Polar metabolites of human SEM leukemia cells carrying a control sgRNA and RFP

SEM is a human B-cell precursor acute lymphoblastic leukemia cell line. These cells carry Cas9 with a guide RNA aimed at an intergenic region, so no gene is disrupted, and they stably express red fluorescent protein as a control transgene. They were grown in RPMI-1640 with 10% fetal bovine serum, extracted in cold methanol and measured by HILIC LC-MS with polarity switching.

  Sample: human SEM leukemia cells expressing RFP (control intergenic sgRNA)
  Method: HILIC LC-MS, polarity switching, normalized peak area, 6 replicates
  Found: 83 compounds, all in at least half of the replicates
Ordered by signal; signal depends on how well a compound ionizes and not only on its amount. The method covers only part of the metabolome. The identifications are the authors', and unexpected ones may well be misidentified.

{"rank": 1, "molecule": "Phosphocholine", "detected_in": "6/6"}
{"rank": 2, "molecule": "Proline", "detected_in": "6/6"}
{"rank": 3, "molecule": "Glutamine", "detected_in": "6/6"}
{"rank": 4, "molecule": "Glycerophosphocholine", "detected_in": "6/6"}
{"rank": 5, "molecule": "Arginine", "detected_in": "6/6"}
{"rank": 6, "molecule": "Glutamic acid", "detected_in": "6/6"}
{"rank": 7, "molecule": "Asparagine", "detected_in": "6/6"}
{"rank": 8, "molecule": "ADP", "detected_in": "6/6"}
{"rank": 9, "molecule": "Isoleucine", "detected_in": "6/6"}
{"rank": 10, "molecule": "Glutathione", "detected_in": "6/6"}
{"rank": 11, "molecule": "Malic acid", "detected_in": "6/6"}
{"rank": 12, "molecule": "Leucine", "detected_in": "6/6"}
{"rank": 13, "molecule": "Taurine", "detected_in": "6/6"}
{"rank": 14, "molecule": "Histidine", "detected_in": "6/6"}
{"rank": 15, "molecule": "Creatine", "detected_in": "6/6"}
{"rank": 16, "molecule": "Citric acid", "detected_in": "6/6"}
{"rank": 17, "molecule": "Tyrosine", "detected_in": "6/6"}
{"rank": 18, "molecule": "Threonine", "detected_in": "6/6"}
{"rank": 19, "molecule": "UDP", "detected_in": "6/6"}
{"rank": 20, "molecule": "Methionine", "detected_in": "6/6"}
{"rank": 21, "molecule": "Carnitine", "detected_in": "6/6"}
{"rank": 22, "molecule": "Palmitic acid", "detected_in": "6/6"}
{"rank": 23, "molecule": "NAD+", "detected_in": "6/6"}
{"rank": 24, "molecule": "Alanine", "detected_in": "6/6"}
{"rank": 25, "molecule": "Sarcosine", "detected_in": "6/6"}
{"rank": 26, "molecule": "Valine", "detected_in": "6/6"}
{"rank": 27, "molecule": "AMP", "detected_in": "6/6"}
{"rank": 28, "molecule": "Methionine sulfoxide", "detected_in": "6/6"}
{"rank": 29, "molecule": "S-Adenosylmethionine", "detected_in": "6/6"}
{"rank": 30, "molecule": "GDP", "detected_in": "6/6"}
{"rank": 31, "molecule": "CAR 2:0", "detected_in": "6/6"}
{"rank": 32, "molecule": "UDP-GlcNAc", "detected_in": "6/6"}
{"rank": 33, "molecule": "Tryptophan", "detected_in": "6/6"}
{"rank": 34, "molecule": "CDP", "detected_in": "6/6"}
{"rank": 35, "molecule": "Hypotaurine", "detected_in": "6/6"}
{"rank": 36, "molecule": "Succinic acid", "detected_in": "6/6"}
{"rank": 37, "molecule": "Serine", "detected_in": "6/6"}
{"rank": 38, "molecule": "Mannose", "detected_in": "6/6"}
{"rank": 39, "molecule": "Fructose", "detected_in": "6/6"}
{"rank": 40, "molecule": "Adenine", "detected_in": "6/6"}
{"rank": 41, "molecule": "CAR 4:0", "detected_in": "6/6"}
{"rank": 42, "molecule": "Pyridoxine", "detected_in": "6/6"}
{"rank": 43, "molecule": "2-Oxobutyric acid", "detected_in": "6/6"}
{"rank": 44, "molecule": "Aspartic acid", "detected_in": "6/6"}
{"rank": 45, "molecule": "beta-Alanine", "detected_in": "6/6"}
{"rank": 46, "molecule": "cis-Aconitic acid", "detected_in": "6/6"}
{"rank": 47, "molecule": "trans-Urocanic acid", "detected_in": "6/6"}
{"rank": 48, "molecule": "Fumaric acid", "detected_in": "6/6"}
{"rank": 49, "molecule": "Citrulline", "detected_in": "6/6"}
{"rank": 50, "molecule": "Nicotinamide", "detected_in": "6/6"}
{"rank": 51, "molecule": "Ornithine", "detected_in": "6/6"}
{"rank": 52, "molecule": "UMP", "detected_in": "6/6"}
{"rank": 53, "molecule": "NADH", "detected_in": "6/6"}
{"rank": 54, "molecule": "Lysine", "detected_in": "6/6"}
{"rank": 55, "molecule": "GMP", "detected_in": "6/6"}
{"rank": 56, "molecule": "Glycine", "detected_in": "6/6"}
{"rank": 57, "molecule": "Glycerol 3-phosphate", "detected_in": "6/6"}
{"rank": 58, "molecule": "Argininosuccinic acid", "detected_in": "6/6"}
{"rank": 59, "molecule": "Asymmetric dimethylarginine", "detected_in": "6/6"}
{"rank": 60, "molecule": "Cystathionine", "detected_in": "6/6"}
{"rank": 61, "molecule": "Acetyl-CoA", "detected_in": "6/6"}
{"rank": 62, "molecule": "S-Adenosylhomocysteine", "detected_in": "6/6"}
{"rank": 63, "molecule": "Glutathione disulfide", "detected_in": "6/6"}
{"rank": 64, "molecule": "NADPH", "detected_in": "6/6"}
{"rank": 65, "molecule": "Xanthosine", "detected_in": "6/6"}
{"rank": 66, "molecule": "DHAP", "detected_in": "6/6"}
{"rank": 67, "molecule": "5'-Methylthioadenosine", "detected_in": "6/6"}
{"rank": 68, "molecule": "CAR 3:0", "detected_in": "6/6"}
{"rank": 69, "molecule": "3-Phosphoglyceric acid", "detected_in": "6/6"}
{"rank": 70, "molecule": "Kynurenine", "detected_in": "6/6"}
{"rank": 71, "molecule": "Carbamoyl aspartic acid", "detected_in": "3/6"}
{"rank": 72, "molecule": "Fructose 6-phosphate or Glucose 1-phosphate", "detected_in": "6/6"}
{"rank": 73, "molecule": "Sedoheptulose 7-phosphate", "detected_in": "6/6"}
{"rank": 74, "molecule": "FAD", "detected_in": "6/6"}
{"rank": 75, "molecule": "Phosphocreatine", "detected_in": "6/6"}
{"rank": 76, "molecule": "Fructose 1,6-bisphosphate", "detected_in": "6/6"}
{"rank": 77, "molecule": "Homocitrulline", "detected_in": "6/6"}
{"rank": 78, "molecule": "Carnosine", "detected_in": "6/6"}
{"rank": 79, "molecule": "Succinyl-CoA", "detected_in": "6/6"}
{"rank": 80, "molecule": "NADP+", "detected_in": "6/6"}
{"rank": 81, "molecule": "IMP", "detected_in": "6/6"}
{"rank": 82, "molecule": "Phosphoenolpyruvic acid", "detected_in": "6/6"}
{"rank": 83, "molecule": "Dihydroorotic acid", "detected_in": "6/6"}

Phosphocholine and glycerophosphocholine, intermediates of phosphatidylcholine synthesis and turnover, rank near the top alongside abundant free amino acids such as proline, glutamine, arginine and glutamate. Peak areas depend on how well each compound ionizes as well as on how much is present, so ranks between different metabolites are only a rough guide to amount. Glutathione was measured after derivatization with Ellman's reagent, which protects it from oxidation during extraction.